Bos taurus FAM162A, Protein FAM162A [Q2NKR7]

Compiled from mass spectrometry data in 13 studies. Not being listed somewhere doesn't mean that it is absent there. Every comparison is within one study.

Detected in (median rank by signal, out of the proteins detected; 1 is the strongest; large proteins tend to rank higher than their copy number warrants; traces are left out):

- cumulus cells [rank 350 of 2100 (1 study)]
- soft palate epithelial cells (Bos taurus with Foot-and-mouth disease virus) [rank 380 of 2400 (1 study)]
- sperm [rank 540 of 1700 (3 studies, 390 to 660)]
- kidney [rank 1400 of 5200 (1 study)]
- myoblasts [rank 1500 of 4800 (1 study)]
- rumen epithelium [rank 1200 of 3000 (1 study)]
- 4-6 cell embryo [rank 1100 of 1600 (1 study)]
- granulosa cells [rank 2000 of 4100 (1 study)]
- anterior pituitary [rank 2100 of 3800 (1 study)]

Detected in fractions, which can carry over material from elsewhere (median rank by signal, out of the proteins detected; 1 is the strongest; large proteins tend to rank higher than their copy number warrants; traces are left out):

- heart, mitochondria [rank 120 of 3500 (1 study)]

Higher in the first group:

- pregnancy month >7 vs month 1-2 — corpus luteum of German Fleckvieh dairy cows — 2x (n=8)